Title: Plasmodium falciparum PF3D7_1325900, Uncharacterized protein

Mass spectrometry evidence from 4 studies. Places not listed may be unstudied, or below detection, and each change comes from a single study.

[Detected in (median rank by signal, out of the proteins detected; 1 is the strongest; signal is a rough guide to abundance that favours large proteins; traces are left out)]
cultured cells (Plasmodium falciparum with Homo sapiens)	rank 1500 of 2500 (1 study)
cultured cells	rank 2300 of 4100 (1 study)
asexual blood stage (Plasmodium falciparum with Homo sapiens)	rank 3100 of 5900 (1 study)

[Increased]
Plasmodium falciparum gametocytes in cultured human red blood cells; GD1 knockout vs wild type, day 3: 1.5× (n=5)

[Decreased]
Plasmodium falciparum IGP2 gametocytes in cultured human red blood cells; DPL deletion vs wild type, day 12: 1.8× (n=4)

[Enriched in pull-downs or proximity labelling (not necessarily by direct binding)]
streptavidin pull-downs from Plasmodium falciparum 3D7-iGP stage III gametocytes grown in human erythrocytes; SPM3-BirA*-GFP pull-down vs parental control pull-down: 2× (n=3)